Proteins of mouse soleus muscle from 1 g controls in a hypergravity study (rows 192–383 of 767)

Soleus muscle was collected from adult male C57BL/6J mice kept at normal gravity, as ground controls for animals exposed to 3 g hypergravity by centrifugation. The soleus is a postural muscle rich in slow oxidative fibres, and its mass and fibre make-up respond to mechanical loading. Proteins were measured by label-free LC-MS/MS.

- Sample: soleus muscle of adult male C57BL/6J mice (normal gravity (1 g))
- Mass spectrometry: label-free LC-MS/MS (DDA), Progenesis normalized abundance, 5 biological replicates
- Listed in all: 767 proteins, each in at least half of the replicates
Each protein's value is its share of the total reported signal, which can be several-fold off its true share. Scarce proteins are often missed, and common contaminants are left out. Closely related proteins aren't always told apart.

Cytochrome c oxidase subunit 5B, mitochondrial (Cox5b): 350 ppm; NADH dehydrogenase [ubiquinone] 1 beta subcomplex subunit 10 (Ndufb10): 350 ppm; Cytochrome c oxidase subunit NDUFA4 (Ndufa4): 350 ppm; Puromycin-sensitive aminopeptidase (Npepps): 350 ppm; Sodium/potassium-transporting ATPase subunit alpha-2 (Atp1a2): 350 ppm; NADH dehydrogenase [ubiquinone] 1 beta subcomplex subunit 9 (Ndufb9): 340 ppm; S-formylglutathione hydrolase (Esd): 340 ppm; Cytochrome b-c1 complex subunit 7 (Uqcrb): 340 ppm; Heat shock protein beta-7 (Hspb7): 340 ppm; NADH dehydrogenase [ubiquinone] iron-sulfur protein 3, mitochondrial (Ndufs3): 340 ppm; Enoyl-CoA hydratase, mitochondrial (Echs1): 340 ppm; Elongation factor Tu, mitochondrial (Tufm): 330 ppm; Delta(3,5)-Delta(2,4)-dienoyl-CoA isomerase, mitochondrial (Ech1): 330 ppm; Ubiquitin-like modifier-activating enzyme 1 (Uba1): 330 ppm; Heat shock protein beta-2 (Hspb2): 330 ppm; Decorin (Dcn): 330 ppm; Acyl-coenzyme A thioesterase 2, mitochondrial (Acot2): 320 ppm; Non-selective voltage-gated ion channel VDAC2 (Vdac2): 320 ppm; ATP synthase F(0) complex subunit f, mitochondrial (Atp5mf): 320 ppm; Delta-1-pyrroline-5-carboxylate dehydrogenase, mitochondrial (Aldh4a1): 310 ppm; Reticulon-2 (Rtn2): 310 ppm; Acylphosphatase-2 (Acyp2): 300 ppm; Hexokinase-2 (Hk2): 300 ppm; Endoplasmic reticulum chaperone BiP (Hspa5): 300 ppm; C->U-editing enzyme APOBEC-2 (Apobec2): 290 ppm; Bifunctional epoxide hydrolase 2 (Ephx2): 280 ppm; D-dopachrome decarboxylase (Ddt): 270 ppm; Macrophage migration inhibitory factor (Mif): 270 ppm; Profilin-1 (Pfn1): 260 ppm.
Short-chain specific acyl-CoA dehydrogenase, mitochondrial (Acads): 250 ppm; MICOS complex subunit Mic60 (Immt): 250 ppm; ATP synthase F(1) complex subunit epsilon, mitochondrial (Atp5f1e): 250 ppm; Atypical kinase COQ8A, mitochondrial (Coq8a): 250 ppm; Collagen alpha-1(XII) chain (Col12a1): 250 ppm; NADH dehydrogenase [ubiquinone] 1 alpha subcomplex subunit 2 (Ndufa2): 250 ppm; Carnitine O-acetyltransferase (Crat): 240 ppm; Electron transfer flavoprotein-ubiquinone oxidoreductase, mitochondrial (Etfdh): 240 ppm; Myc box-dependent-interacting protein 1 (Bin1): 240 ppm; Myosin-binding protein C, fast-type (Mybpc2): 240 ppm; Xaa-Arg dipeptidase (Pm20d2): 230 ppm; Glutathione S-transferase omega-1 (Gsto1): 230 ppm; Telethonin (Tcap): 230 ppm; 14-3-3 protein zeta/delta (Ywhaz): 230 ppm; Biglycan (Bgn): 220 ppm; ATP synthase F(0) complex subunit 8 (Mtatp8): 220 ppm; 1,4-alpha-glucan-branching enzyme (Gbe1): 220 ppm; Serine/threonine-protein phosphatase 2A 65 kDa regulatory subunit A alpha isoform (Ppp2r1a): 210 ppm; Nascent polypeptide-associated complex subunit alpha, muscle-specific form (Naca): 210 ppm; NADH dehydrogenase [ubiquinone] 1 alpha subcomplex subunit 10, mitochondrial (Ndufa10): 210 ppm; Electrogenic aspartate/glutamate antiporter SLC25A12, mitochondrial (Slc25a12): 200 ppm; Propionyl-CoA carboxylase beta chain, mitochondrial (Pccb): 200 ppm; MICOS complex subunit Mic19 (Chchd3): 200 ppm; Serpin B6 (Serpinb6): 200 ppm; Vinculin (Vcl): 200 ppm; NADH dehydrogenase [ubiquinone] 1 beta subcomplex subunit 7 (Ndufb7): 200 ppm; Small ribosomal subunit protein uS2 (Rpsa): 190 ppm; NADH dehydrogenase [ubiquinone] 1 beta subcomplex subunit 8, mitochondrial (Ndufb8): 190 ppm; Small muscular protein (Smpx): 190 ppm.
Cytochrome c oxidase subunit 7A1, mitochondrial (Cox7a1): 190 ppm; Calsequestrin-2 (Casq2): 190 ppm; 3-hydroxyisobutyryl-CoA hydrolase, mitochondrial (Hibch): 190 ppm; Histone H3.3C (H3-5): 190 ppm; NADH dehydrogenase [ubiquinone] 1 alpha subcomplex subunit 13 (Ndufa13): 190 ppm; Branched-chain-amino-acid aminotransferase, mitochondrial (Bcat2): 180 ppm; NADH dehydrogenase [ubiquinone] 1 alpha subcomplex subunit 12 (Ndufa12): 180 ppm; Glutamate dehydrogenase 1, mitochondrial (Glud1): 180 ppm; Alcohol dehydrogenase class-3 (Adh5): 180 ppm; Pyruvate dehydrogenase protein X component, mitochondrial (Pdhx): 180 ppm; Acyl-coenzyme A thioesterase 13 (Acot13): 180 ppm; NADH dehydrogenase [ubiquinone] iron-sulfur protein 2, mitochondrial (Ndufs2): 180 ppm; Cytochrome b-c1 complex subunit 8 (Uqcrq): 180 ppm; Four and a half LIM domains protein 3 (Fhl3): 180 ppm; Caveolae-associated protein 1 (Cavin1): 170 ppm; Elongation factor 1-gamma (Eef1g): 170 ppm; Protein disulfide-isomerase (P4hb): 170 ppm; Synaptopodin 2-like protein (Synpo2l): 170 ppm; Alpha-2-HS-glycoprotein (Ahsg): 160 ppm; Histone H2B type 1-C/E/G (H2bc4): 160 ppm; Glycerol-3-phosphate dehydrogenase [NAD(+)], cytoplasmic (Gpd1): 160 ppm; Adenosine kinase (Adk): 160 ppm; Prolargin (Prelp): 160 ppm; NADH dehydrogenase [ubiquinone] 1 alpha subcomplex subunit 9, mitochondrial (Ndufa9): 150 ppm; Platelet glycoprotein 4 (Cd36): 150 ppm; NADH dehydrogenase [ubiquinone] 1 beta subcomplex subunit 5, mitochondrial (Ndufb5): 150 ppm; NADH dehydrogenase [ubiquinone] 1 alpha subcomplex subunit 5 (Ndufa5): 150 ppm; Alpha-1-antitrypsin 1-5 (Serpina1e): 150 ppm; Glycerol-3-phosphate phosphatase (Pgp): 150 ppm.
Lactoylglutathione lyase (Glo1): 150 ppm; ATP synthase F(0) complex subunit g, mitochondrial (Atp5mg): 150 ppm; Tubulin beta-4B chain (Tubb4b): 150 ppm; Mannose-6-phosphate isomerase (Mpi): 140 ppm; Tubulin alpha-4A chain (Tuba4a): 140 ppm; NADH dehydrogenase [ubiquinone] iron-sulfur protein 8, mitochondrial (Ndufs8): 140 ppm; Heat shock 70 kDa protein 4 (Hspa4): 130 ppm; Sepiapterin reductase (Spr): 130 ppm; NADH dehydrogenase [ubiquinone] 1 beta subcomplex subunit 6 (Ndufb6): 130 ppm; Nucleolar protein 3 (Nol3): 130 ppm; NADH dehydrogenase [ubiquinone] 1 alpha subcomplex subunit 7 (Ndufa7): 130 ppm; F-actin-capping protein subunit beta (Capzb): 130 ppm; Stress-induced-phosphoprotein 1 (Stip1): 120 ppm; Catalase (Cat): 120 ppm; NADH dehydrogenase [ubiquinone] iron-sulfur protein 5 (Ndufs5): 120 ppm; Glutathione S-transferase Mu 1 (Gstm1): 120 ppm; [Pyruvate dehydrogenase (acetyl-transferring)] kinase isozyme 2, mitochondrial (Pdk2): 120 ppm; Adenosylhomocysteinase (Ahcy): 120 ppm; Dihydropyrimidinase-related protein 2 (Dpysl2): 120 ppm; Lumican (Lum): 120 ppm; Hemopexin (Hpx): 120 ppm; Carnitine O-palmitoyltransferase 2, mitochondrial (Cpt2): 110 ppm; cAMP-dependent protein kinase type II-alpha regulatory subunit (Prkar2a): 110 ppm; 3-hydroxyisobutyrate dehydrogenase, mitochondrial (Hibadh): 110 ppm; Y-box-binding protein 3 (Ybx3): 110 ppm; Elongation factor 1-delta (Eef1d): 100 ppm; Phosphoglycerate mutase 1 (Pgam1): 100 ppm; Ubiquitin-conjugating enzyme E2 N (Ube2n): 100 ppm; Alpha-1-antitrypsin 1-3 (Serpina1c): 100 ppm.
Rab GDP dissociation inhibitor beta (Gdi2): 99 ppm; Translationally-controlled tumor protein (Tpt1): 99 ppm; Leucine-rich PPR motif-containing protein, mitochondrial (Lrpprc): 99 ppm; Pregnancy zone protein (Pzp): 98 ppm; Histone H1.4 (H1-4): 97 ppm; Annexin A2 (Anxa2): 97 ppm; NADH dehydrogenase [ubiquinone] 1 alpha subcomplex subunit 11 (Ndufa11): 95 ppm; Alpha-ketoglutarate dehydrogenase component 4 (Kgd4): 95 ppm; Adenosine 5'-monophosphoramidase HINT2 (Hint2): 94 ppm; NADH dehydrogenase [ubiquinone] 1 alpha subcomplex subunit 6 (Ndufa6): 93 ppm; Large ribosomal subunit protein P1 (Rplp1): 93 ppm; Cytochrome b-c1 complex subunit 9 (Uqcr10): 91 ppm; Myosin-3 (Myh3): 89 ppm; NADH dehydrogenase [ubiquinone] 1 subunit C2 (Ndufc2): 85 ppm; Isocitrate dehydrogenase [NADP] cytoplasmic (Idh1): 85 ppm; Copper transport protein ATOX1 (Atox1): 83 ppm; Ribonuclease inhibitor (Rnh1): 83 ppm; Keratocan (Kera): 82 ppm; Eukaryotic translation initiation factor 5A-1 (Eif5a): 82 ppm; Synaptopodin (Synpo): 81 ppm; Prolyl endopeptidase (Prep): 81 ppm; Alanine aminotransferase 1 (Gpt): 81 ppm; Ubiquitin carboxyl-terminal hydrolase 5 (Usp5): 81 ppm; Small ribosomal subunit protein uS3 (Rps3): 80 ppm; Cofilin-1 (Cfl1): 78 ppm; Histone H4 (H4c1): 77 ppm; Aflatoxin B1 aldehyde reductase member 2 (Akr7a2): 77 ppm; 5-oxoprolinase (Oplah): 76 ppm; Profilin-2 (Pfn2): 76 ppm.
BAG family molecular chaperone regulator 3 (Bag3): 76 ppm; Thrombospondin-4 (Thbs4): 75 ppm; Isochorismatase domain-containing protein 2A (Isoc2a): 74 ppm; Non-selective voltage-gated ion channel VDAC3 (Vdac3): 74 ppm; 6-phosphogluconolactonase (Pgls): 74 ppm; Histone H2A type 1-B (H2ac4): 73 ppm; Nuclear transport factor 2 (Nutf2): 72 ppm; Carbonyl reductase [NADPH] 1 (Cbr1): 72 ppm; Apoptosis-inducing factor 1, mitochondrial (Aifm1): 71 ppm; Cathepsin D (Ctsd): 71 ppm; Heat shock 70 kDa protein 1B (Hspa1b): 71 ppm; Proteasome subunit alpha type-6 (Psma6): 70 ppm; Inactive ADP-ribosyltransferase ARH2 (Adprhl1): 70 ppm; Actin-binding LIM protein 1 (Ablim1): 70 ppm; Serine/threonine-protein phosphatase PP1-beta catalytic subunit (Ppp1cb): 69 ppm; Myosin-6 (Myh6): 69 ppm; Asporin (Aspn): 68 ppm; Prohibitin 1 (Phb1): 67 ppm; Glutaredoxin-related protein 5, mitochondrial (Glrx5): 66 ppm; Mimecan (Ogn): 66 ppm; Laminin subunit gamma-1 (Lamc1): 65 ppm; Small ribosomal subunit protein RACK1 (Rack1): 64 ppm; Cytosol aminopeptidase (Lap3): 64 ppm; Nicotinamide phosphoribosyltransferase (Nampt): 64 ppm; Ubiquitin carboxyl-terminal hydrolase isozyme L1 (Uchl1): 63 ppm; Gelsolin (Gsn): 63 ppm; Clathrin heavy chain 1 (Cltc): 62 ppm; Dihydropteridine reductase (Qdpr): 62 ppm; Sodium/potassium-transporting ATPase subunit beta-1 (Atp1b1): 61 ppm.
Transaldolase (Taldo1): 60 ppm; 14-3-3 protein beta/alpha (Ywhab): 60 ppm; Ubiquitin-ribosomal protein eS31 fusion protein (Rps27a): 60 ppm; Protein phosphatase 1B (Ppm1b): 57 ppm; SH3 domain-binding glutamic acid-rich protein (Sh3bgr): 57 ppm; Basement membrane-specific heparan sulfate proteoglycan core protein (Hspg2): 56 ppm; Tubulin polymerization-promoting protein family member 3 (Tppp3): 55 ppm; CDGSH iron-sulfur domain-containing protein 1 (Cisd1): 55 ppm; Transforming protein RhoA (Rhoa): 55 ppm; Carnitine O-palmitoyltransferase 1, muscle isoform (Cpt1b): 55 ppm; Propionyl-CoA carboxylase alpha chain, mitochondrial (Pcca): 55 ppm; Voltage-dependent calcium channel subunit alpha-2/delta-1 (Cacna2d1): 54 ppm; Bifunctional glutamate/proline--tRNA ligase (Eprs1): 54 ppm; Aldose reductase-related protein 2 (Akr1b8/Akr1b7): 52 ppm; NAD(P)H-hydrate epimerase (Naxe): 52 ppm; Carbonic anhydrase 2 (Ca2): 52 ppm; Protein disulfide-isomerase A3 (Pdia3): 51 ppm; Low molecular weight phosphotyrosine protein phosphatase (Acp1): 51 ppm.